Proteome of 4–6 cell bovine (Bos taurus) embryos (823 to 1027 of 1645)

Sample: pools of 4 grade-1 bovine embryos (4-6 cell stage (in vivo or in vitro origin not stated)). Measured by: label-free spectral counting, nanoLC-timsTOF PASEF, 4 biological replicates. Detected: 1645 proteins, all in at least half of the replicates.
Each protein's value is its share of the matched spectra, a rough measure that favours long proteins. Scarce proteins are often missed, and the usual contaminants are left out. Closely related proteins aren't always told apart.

Dihydropteridine reductase (QDPR) [Q3T0Z7]: 260 ppm; Syntaxin-7 (STX7) [Q3ZBT5]: 260 ppm; Transmembrane protein 63B (TMEM63B) [F1MY22]: 260 ppm; Very-long-chain enoyl-CoA reductase (TECR) [Q3ZCD7]: 250 ppm; Aspartate aminotransferase, cytoplasmic (GOT1) [P33097]: 250 ppm; Canopy 2 homolog (Zebrafish) (CNPY2) [Q1LZ72]: 250 ppm; SEC63 homolog, protein translocation regulator (SEC63) [E1B7B1]: 250 ppm; Programmed cell death 6 (PDCD6) [A0A3Q1M978]: 250 ppm; Protein FAM114A2 (FAM114A1) [Q2T9N1]: 250 ppm; Prefoldin subunit 1 (PFDN1) [Q3SZE2]: 250 ppm; Afamin (AFM) [G3MYZ3]: 250 ppm; Basigin (BSG) [F6RFP6]: 250 ppm; Endophilin-B1 (SH3GLB1) [Q32LM0]: 250 ppm; Protein arginine N-methyltransferase 5 (PRMT5) [A7YW45]: 250 ppm; Serine protease HTRA1 (HTRA1) [F1N152]: 250 ppm, seen in 3 of 4; Cytochrome b-c1 complex subunit Rieske, mitochondrial (UQCRFS1) [P13272]: 250 ppm, seen in 3 of 4; Nipsnap homolog 1 (NIPSNAP1) [A0A3Q1N363]: 250 ppm; Acyl-CoA synthetase long chain family member 1 (ACSL1) [A0A3Q1LWT4]: 250 ppm, seen in 3 of 4; Zinc finger C2HC domain-containing protein 1A (ZC2HC1A) [A4FUE7]: 250 ppm; Uncharacterized protein (SLC25A10) [F1MBS4]: 250 ppm; Adrenodoxin, mitochondrial (FDX1) [P00257]: 250 ppm; Phospholipid hydroperoxide glutathione peroxidase (GPX4) [Q9N2J2]: 250 ppm; 26S proteasome non-ATPase regulatory subunit 13 (PSMD13) [Q5E964]: 250 ppm, seen in 3 of 4; CYB5B protein (CYB5B) [Q0P5F6]: 250 ppm; Centromere protein F (CENPF) [F1N1F8]: 250 ppm.
MICOS complex subunit MIC25 (CHCHD6) [Q32L35]: 250 ppm; Ubiquinone biosynthesis O-methyltransferase, mitochondrial (COQ3) [Q3T131]: 250 ppm; Cytoplasmic FMR1-interacting protein (CYFIP1) [E1BN47]: 250 ppm; Glycerol-3-phosphate acyltransferase 3 (GPAT3) [E1BGF8]: 250 ppm; LLGL scribble cell polarity complex component 2 (LLGL2) [A0A3Q1MJ68]: 250 ppm; DnaJ homolog subfamily B member 6 (DNAJB6) [Q0III6]: 250 ppm; Eukaryotic translation initiation factor 3 subunit I (EIF3I) [Q5E966]: 250 ppm; Mitochondrial fission regulator 1-like (MTFR1L) [Q3ZBW7]: 250 ppm; Clathrin interactor 1 (CLINT1) [A7Z035]: 250 ppm; Rho guanine nucleotide exchange factor 7 (ARHGEF7) [F1MBM9]: 250 ppm; Sphingosine-1-phosphate lyase 1 (SGPL1) [A0A3Q1LM94]: 250 ppm; G3BP stress granule assembly factor 2 (G3BP2) [A0A3Q1MHI5]: 240 ppm; c-Myc-binding protein (MYCBP) [Q2TBP7]: 240 ppm; Lysophospholipid acyltransferase 5 (LPCAT3) [G8JL05]: 240 ppm; Solute carrier family 30 member 9 (SLC30A9) [F1MDV2]: 240 ppm; Double-strand break repair protein (MRE11) [E1BIN9]: 240 ppm; USE1-like protein (USE1) [F6QDZ3]: 240 ppm, seen in 3 of 4; Heterogeneous nuclear ribonucleoprotein K (HNRNPK) [Q3T0D0]: 240 ppm; Eukaryotic translation initiation factor 4E family member 1B (EIF4E1B) [F1N030]: 240 ppm; ADP/ATP translocase 4 (SLC25A31) [Q2YDD9]: 240 ppm, seen in 3 of 4; Importin subunit alpha (KPNA2) [Q3SYV6]: 240 ppm; Anillin actin binding protein (ANLN) [F1MBT6]: 240 ppm; Complement C4 (C4) [P01030]: 240 ppm, seen in 3 of 4; Small monomeric GTPase (RALA) [Q3ZCK2]: 240 ppm; NADH dehydrogenase [ubiquinone] iron-sulfur protein 6, mitochondrial (NDUFS6) [P23934]: 240 ppm.
Charged multivesicular body protein 2A (CHMP2A) [Q3T0U5]: 240 ppm; CHMP4B protein (CHMP4B) [Q08E32]: 240 ppm; Presenilin-associated rhomboid-like protein, mitochondrial (PARL) [Q2KHV4]: 240 ppm; Toll-interacting protein (TOLLIP) [Q2LGB5]: 240 ppm; CCR4-NOT transcription complex subunit 3 (CNOT3) [E1BCS1]: 240 ppm, seen in 3 of 4; DENN domain containing 10 (DENND10) [E1BF38]: 240 ppm; Anoctamin (ANO10) [F1MX70]: 240 ppm; Ubiquitin carboxyl-terminal hydrolase (USP5) [F1N3P2]: 240 ppm; BCL2 interacting protein 1 (BNIP1) [A0A3Q1M736]: 240 ppm; Cytochrome c oxidase subunit 5B, mitochondrial (COX5B) [P00428]: 240 ppm; Eukaryotic translation initiation factor 3 subunit C (EIF3C) [Q3SYW6]: 240 ppm; Aminopeptidase (NPEPPS) [E1BP91]: 240 ppm; Apolipoprotein E (APOE) [Q03247]: 240 ppm; Tetratricopeptide repeat domain 19 (TTC19) [F1MEM9]: 240 ppm; Nucleoporin 133 (NUP133) [F1MM55]: 230 ppm; Heterogeneous nuclear ribonucleoprotein H3 (HNRNPH3) [A0A3Q1MF67]: 230 ppm; DnaJ homolog subfamily C member 10 (DNAJC10) [F1N151]: 230 ppm; DnaJ heat shock protein family (Hsp40) member C7 (DNAJC7) [F1N7H0]: 230 ppm; NADH dehydrogenase [ubiquinone] 1 subunit C2 (NDUFC2) [Q02827]: 230 ppm; Small ribosomal subunit protein uS7 (RPS5) [Q5E988]: 230 ppm, seen in 3 of 4; Endoplasmic reticulum-golgi intermediate compartment 1 (ERGIC1) [F6QNX4]: 230 ppm, seen in 3 of 4; AP-3 complex subunit delta-1 (AP3D1) [Q865S1]: 230 ppm, seen in 3 of 4; Fatty acid-binding protein 5 (FABP5) [P55052]: 230 ppm, seen in 3 of 4; Protein SEC13 homolog (SEC13) [Q3ZCC9]: 230 ppm; (Bos taurus) similar to endopin 2B (REFSEQ:XP_001252647): 230 ppm, seen in 3 of 4.
Phenylalanine--tRNA ligase (FARSA) [A7MBD4]: 230 ppm; Eukaryotic translation initiation factor 2 subunit 3 (EIF2S3) [Q2KHU8]: 230 ppm; Pigment epithelium-derived factor (SERPINF1) [Q95121]: 230 ppm; Vacuolar protein sorting 13 homolog C (VPS13C) [E1BPX1]: 230 ppm, seen in 3 of 4; Solute carrier family 2, facilitated glucose transporter member 3 (SLC2A3) [P58352]: 230 ppm; Peptidylprolyl isomerase (FKBP15) [F1MNV8]: 230 ppm; Transmembrane protein 126A (TMEM126A) [Q32L86]: 230 ppm; Gamma-soluble NSF attachment protein (NAPG) [P81127]: 230 ppm; Elongation factor 2 (EEF2) [Q3SYU2]: 230 ppm; Caprin family member 2 (CAPRIN2) [F1MCP8]: 230 ppm; Presenilin-1 (PSEN1) [Q9XT97]: 230 ppm; Eukaryotic translation initiation factor 2 subunit 1 (EIF2S1) [P68102]: 230 ppm; Saccharopine dehydrogenase-like oxidoreductase (SCCPDH) [Q3T067]: 230 ppm; Immunoglobulin superfamily member 3 (IGSF3) [F1MJ00]: 230 ppm; Adenylosuccinate lyase (ADSL) [A3KN12]: 230 ppm; Tubulin-specific chaperone D (TBCD) [Q28205]: 230 ppm; TSC complex subunit 2 (TSC2) [E1BNT2]: 230 ppm; Large ribosomal subunit protein uL1 (RPL10A) [Q5E9E6]: 230 ppm; Eukaryotic translation initiation factor 4E nuclear import factor 1 (EIF4ENIF1) [E1BG99]: 230 ppm; G2/mitotic-specific cyclin-B1 (CCNB1) [Q1LZG6]: 230 ppm; Proteasome subunit alpha type-1 (PSMA1) [Q3T0X5]: 230 ppm; AP-2 complex subunit mu (AP2M1) [Q3ZC13]: 230 ppm; Mitochondrial import inner membrane translocase subunit Tim8 A (TIMM8A) [Q3ZBS8]: 230 ppm; Glutamine amidotransferase class 1 domain containing 3 (GATD3A) [A0A3Q1MDT8]: 230 ppm; Junction plakoglobin (JUP) [Q8SPJ1]: 220 ppm, seen in 3 of 4.
Heterogeneous nuclear ribonucleoprotein F (HNRNPF) [Q5E9J1]: 220 ppm; Large ribosomal subunit protein eL14 (RPL14) [Q3T0U2]: 220 ppm; E3 ubiquitin-protein ligase RNF114 (RNF114) [Q4U5R4]: 220 ppm, seen in 3 of 4; PATJ crumbs cell polarity complex component (PATJ) [E1BLF1]: 220 ppm; NADH dehydrogenase [ubiquinone] iron-sulfur protein 2, mitochondrial (NDUFS2) [P17694]: 210 ppm, seen in 3 of 4; Guanylate kinase (GUK1) [P46195]: 210 ppm; Large ribosomal subunit protein uL11 (RPL12) [P61284]: 210 ppm, seen in 3 of 4; EMI domain containing 1 (EMID1) [A0A3Q1M425]: 210 ppm; Dynactin subunit 4 (DCTN4) [E1BBI8]: 210 ppm; Ubiquitin carboxyl-terminal hydrolase 7 (USP7) [F1N556]: 210 ppm; Leucine-rich repeat flightless-interacting protein 2 (LRRFIP2) [Q2T9W6]: 210 ppm; Sperm associated antigen 9 (SPAG9) [A0A3Q1NAH5]: 210 ppm; Uncharacterized protein (A0A3Q1N424): 210 ppm; Vesicle transport through interaction with t-SNAREs homolog 1B (VTI1B) [Q2KIU0]: 210 ppm; 26S proteasome non-ATPase regulatory subunit 6 (PSMD6) [Q3T0B2]: 210 ppm; Structural maintenance of chromosomes protein (SMC4) [E1BMZ9]: 210 ppm; Glutaryl-CoA dehydrogenase, mitochondrial (GCDH) [Q2KHZ9]: 210 ppm, seen in 3 of 4; Translationally-controlled tumor protein (TPT1) [Q5E984]: 210 ppm, seen in 3 of 4; Serine--tRNA ligase, mitochondrial (SARS2) [Q9N0F3]: 210 ppm; EMD protein (EMD) [Q3SX08]: 210 ppm, seen in 3 of 4; Dehydrogenase/reductase SDR family member 4 (DHRS4) [Q8SPU8]: 210 ppm; Proliferation-associated 2G4 (PA2G4) [Q3ZBH5]: 210 ppm, seen in 3 of 4; BCL2-associated athanogene 6 (BAG6) [F1MY28]: 210 ppm, seen in 3 of 4; Pleckstrin homology and RhoGEF domain containing G1 (PLEKHG1) [F1MRP8]: 210 ppm, seen in 3 of 4; Ganglioside-induced differentiation-associated protein 2 (GDAP2) [Q2KIX2]: 210 ppm.
Septin-11 (SEPTIN11) [A2VE99]: 210 ppm; Glutamine--tRNA ligase (QARS1) [Q3MHH4]: 210 ppm; Syntaxin-17 (STX17) [Q5E9Y2]: 210 ppm; Aspartyl aminopeptidase (DNPEP) [Q2HJH1]: 210 ppm, seen in 3 of 4; Glyoxalase domain-containing protein 4 (GLOD4) [A7MBI6]: 210 ppm; IST1 homolog (IST1) [Q3ZBV1]: 210 ppm; GAGE domain-containing protein (LOC100848555) [A0A3Q1MN52]: 210 ppm, seen in 3 of 4; Protein kinase C eta type (PRKCH) [F1MY82]: 210 ppm; V-type proton ATPase catalytic subunit A (ATP6V1A) [P31404]: 210 ppm; F-box and WD repeat domain containing 11 (FBXW11) [A0A3Q1M118]: 210 ppm; Phosphatidylserine decarboxylase proenzyme, mitochondrial (PISD) [Q58DH2]: 210 ppm; NADH dehydrogenase [ubiquinone] iron-sulfur protein 4, mitochondrial (NDUFS4) [Q02375]: 210 ppm; Heterogeneous nuclear ribonucleoprotein L (HNRNPL) [E1BIB4]: 210 ppm; Septin-7 (SEPTIN7) [Q6Q137]: 210 ppm; Arginase-2, mitochondrial (ARG2) [Q58DL1]: 210 ppm; Succinate--CoA ligase [ADP-forming] subunit beta, mitochondrial (SUCLA2) [Q148D5]: 210 ppm; ATP-binding cassette sub-family F member 2 (ABCF2) [Q2KJA2]: 210 ppm; Spindle and kinetochore-associated protein 1 (SKA1) [A0A3Q1NEK5]: 210 ppm; TSG101 protein (TSG101) [A3KN51]: 210 ppm, seen in 3 of 4; TRAF-type zinc finger domain-containing protein 1 (TRAFD1) [Q58D05]: 210 ppm, seen in 3 of 4; Prefoldin subunit 6 (PFDN6) [Q17Q89]: 210 ppm; RAB35 protein (RAB35) [A5D7E0]: 210 ppm; Superkiller complex protein 8 (SKIC8) [Q32LN7]: 210 ppm; Atlastin GTPase 2 (ATL2) [A0A3Q1LP31]: 200 ppm, seen in 3 of 4; NCK associated protein 1 (NCKAP1) [A0A3Q1M7W5]: 200 ppm.
DDHD domain containing 2 (DDHD2) [F1MSS2]: 200 ppm, seen in 3 of 4; COMM domain containing 10 (COMMD10) [A4FUB5]: 200 ppm; t-SNARE coiled-coil homology domain-containing protein (STX16) [E1BIQ3]: 200 ppm, seen in 3 of 4; Prefoldin subunit 5 (PFDN5) [Q8HYI9]: 200 ppm, seen in 3 of 4; Signal recognition particle receptor subunit beta (SRPRB) [F1MLG1]: 200 ppm, seen in 3 of 4; Oxysterol-binding protein (OSBPL8) [A0A3Q1MI45]: 200 ppm; Eukaryotic translation initiation factor 2 subunit 2 (EIF2S2) [Q5E9D0]: 200 ppm; Lamin A/C (LMNA) [F1MYG5]: 200 ppm; Creatine kinase B-type (CKB) [Q5EA61]: 200 ppm; E3 ubiquitin-protein ligase BRE1A (RNF20) [A2VDP1]: 200 ppm; Small glutamine-rich tetratricopeptide repeat-containing protein alpha (SGTA) [Q32LM2]: 200 ppm; dTMP kinase (DTYMK) [A0A3Q1N7A8]: 200 ppm; Eukaryotic translation initiation factor 3 subunit A (EIF3A) [E1B7R4]: 200 ppm, seen in 3 of 4; ATP synthase F(0) complex subunit f, mitochondrial (ATP5MF) [Q28851]: 200 ppm; LOC789567 protein (HSD17B12) [A6H7H3]: 200 ppm; NADH dehydrogenase [ubiquinone] flavoprotein 1, mitochondrial (NDUFV1) [P25708]: 200 ppm; Dolichol-phosphate mannosyltransferase subunit 3 (DPM3) [Q3ZC71]: 200 ppm; Mitochondrial chaperone BCS1 (BCS1L) [Q5E9H5]: 200 ppm; Serpin family G member 1 (SERPING1) [E1BMJ0]: 200 ppm, seen in 3 of 4; Sideroflexin-1 (SFXN1) [Q5E9M8]: 200 ppm, seen in 3 of 4; ADP/ATP translocase 1 (SLC25A4) [P02722]: 200 ppm, seen in 3 of 4; Neutral amino acid transporter B(0) (SLC1A5) [Q95JC7]: 200 ppm; NADH dehydrogenase [ubiquinone] 1 beta subcomplex subunit 9 (NDUFB9) [Q02369]: 200 ppm; ATP synthase peripheral stalk subunit F6, mitochondrial (ATP5PF) [P02721]: 200 ppm; Cleavage stimulation factor subunit 2 (CSTF2) [Q8HXM1]: 200 ppm.
Spastin (SPAST) [A2VDN5]: 200 ppm; Large ribosomal subunit protein eL15 (RPL15) [Q5EAD6]: 200 ppm; Uncharacterized protein (GOSR2) [A0A3Q1NDZ1]: 200 ppm; Actin-related protein 10 (ACTR10) [Q3ZBD2]: 200 ppm; Serine/threonine-protein phosphatase (PPP5C) [F1N719]: 200 ppm; 40S ribosomal protein S4 (RPS4Y1) [A2VE06]: 200 ppm, seen in 2 of 4; GOLGA2L5 domain-containing protein (GOLGA2) [A0A3Q1LTM9]: 190 ppm; Propionyl-CoA carboxylase beta chain, mitochondrial (PCCB) [Q2TBR0]: 190 ppm; Tubulin beta-3 chain (TUBB3) [Q2T9S0]: 190 ppm; Striatin (STRN) [A0A3Q1MGW7]: 190 ppm; Tripeptidyl-peptidase 2 (TPP2) [A5PK39]: 190 ppm; A-kinase anchoring protein 12 (AKAP12) [A0A3Q1MSB2]: 190 ppm; Bet1 golgi vesicular membrane trafficking protein (BET1) [A0A3Q1MJE3]: 190 ppm; Poly(rC)-binding protein 1 (PCBP1) [Q5E9A3]: 190 ppm; TMEM87A protein (TMEM87A) [A4FV22]: 190 ppm; Small ribosomal subunit protein uS12 (RPS23) [Q3T199]: 190 ppm; Mitochondrial-processing peptidase subunit beta (PMPCB) [Q3SZ71]: 190 ppm; Erythroid differentiation regulatory factor 1 (EDRF1) [E1BCZ3]: 190 ppm; Small ribosomal subunit protein uS2 (RPSA) [P26452]: 190 ppm; Rho GDP-dissociation inhibitor 1 (ARHGDIA) [P19803]: 190 ppm; Translocase of outer mitochondrial membrane 34 (TOMM34) [E1BGD1]: 190 ppm; Myosin IE (MYO1E) [F1MQ65]: 190 ppm, seen in 3 of 4; Nuclear pore complex protein Nup93 (NUP93) [A5PJZ5]: 180 ppm; Propanoyl-CoA:carbon dioxide ligase subunit alpha (PCCA) [A0A3Q1N969]: 180 ppm; DKK3 protein (DKK3) [A6QL81]: 180 ppm, seen in 3 of 4.
G protein pathway suppressor 1 (GPS1) [A0A3Q1ME43]: 180 ppm, seen in 3 of 4; Y-box-binding protein 1 (YBX1) [P67808]: 180 ppm; Succinyl-CoA:3-ketoacid-coenzyme A transferase (OXCT1) [A0A3Q1LIX4]: 180 ppm; Syndecan binding protein (SDCBP) [F6QH17]: 180 ppm, seen in 3 of 4; 11-beta-hydroxysteroid dehydrogenase type 2 (HSD11B2) [O77667]: 180 ppm.